Arabidopsis thaliana HTH, Protein HOTHEAD

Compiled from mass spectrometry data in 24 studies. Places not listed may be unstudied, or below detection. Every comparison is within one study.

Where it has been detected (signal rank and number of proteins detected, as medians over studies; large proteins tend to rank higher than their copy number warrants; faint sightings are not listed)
* embryo: #930 of 1900 (1 study)
* rosette: #1500 of 4600 (2 studies, 1300 to 1700)
* shoot: #1900 of 4400 (3 studies, 650 to 2500)
* whole plant: #2300 of 6500 (3 studies, 1900 to 3900)
* seedling: #2100 of 4900 (7 studies, 1700 to 3100)
* leaf epidermis: #2600 of 3700 (1 study)

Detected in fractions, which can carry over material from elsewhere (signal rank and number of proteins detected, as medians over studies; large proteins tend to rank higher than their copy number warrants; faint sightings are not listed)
* inflorescence, nuclei-enriched extract: #160 of 3200 (1 study)
* leaf, membranes: #380 of 1500 (1 study)

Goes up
* leaves of 5-week-old Arabidopsis thaliana Col-0 plants | 8 h high light vs normal light | 2× (n=4)
* seeds of Arabidopsis thaliana Col-0 | 72 h vs 48 h after imbibition | 5.4× (n=3)
* seeds of Arabidopsis thaliana accession Col-0 | imbibed (48 h) vs after-ripened seeds, monosomal fraction | 17× (n=3)
* 3-day-old Arabidopsis thaliana seedlings | bpg2 mutant with heterozygous uS10c deletion vs wild type | 2.3× (n=3)

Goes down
* rosettes of Arabidopsis thaliana Col-0 plants grown in 12 h light/12 h dark | 90 min twilight vs 0 min twilight in wild type | 1.8× (n=4)
* seeds of Arabidopsis thaliana accession Cvi-0 vs seeds of Arabidopsis thaliana accession Col-0 | Cvi-0 vs Col-0, imbibed seeds, monosomal fraction | 8.6× (n=3)
* seedlings of Arabidopsis thaliana Col-0 | 150 mM NaCl for 2 days vs untreated, in Col-0 | quantified only in Col-0 control (n=3)
* 15-day-old Arabidopsis thaliana Col-0 seedlings grown on MS agar with 1% sucrose | cycloheximide (24 h) vs no cycloheximide (24 h), wild type | quantified only in WT 24 h (n=5)

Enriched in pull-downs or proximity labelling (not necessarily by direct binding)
* AtGRP7 RNA-bait pull-downs from nuclear protein extract of Arabidopsis thaliana seedlings vs empty-bead pull-downs from nuclear protein extract of Arabidopsis thaliana seedlings | AtGRP7 RNA bait pull-down vs empty beads | 4.8× (n=4)
* streptavidin bead pull-downs of nucleoplasmic extracts from aerial parts of 14-day-old Arabidopsis thaliana Col-0 plants | pri-miR159a stem-loop RNA pull-down vs empty beads | 4.5× (n=4)